Arabidopsis thaliana WRKY3 – Probable WRKY transcription factor 3

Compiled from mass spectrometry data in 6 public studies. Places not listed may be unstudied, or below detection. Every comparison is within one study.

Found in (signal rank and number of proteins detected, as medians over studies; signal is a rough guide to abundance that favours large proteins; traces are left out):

- seedling; rank 3700 of 5800 (1 study)
- whole plant; rank 6700 of 10000 (1 study)

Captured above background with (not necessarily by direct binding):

- RGA-TurboID pull-down vs GFP-TurboID control [streptavidin pull-downs from Arabidopsis thaliana seedlings expressing RGA-TurboID vs streptavidin pull-downs from Arabidopsis thaliana seedlings expressing GFP-TurboID]: quantified only in RGA-TurboID (n=3)
- histone H2B-TurboID pull-down vs nuclear TurboID-YFP control [biotin-labelled streptavidin pull-downs from transgenic Arabidopsis thaliana seedlings expressing nuclear TurboID-YFP]: 4x (n=3)
- 5PCP-InsP5 bead pull-down vs control beads [shoots of 3-week-old Arabidopsis thaliana seedlings]: quantified only in InsP7 analog beads (n=2)
- CHR4 pull-down vs YFP alone [GFP-trap pull-downs from nuclei of Arabidopsis thaliana shoot tissue]: 3x (n=3)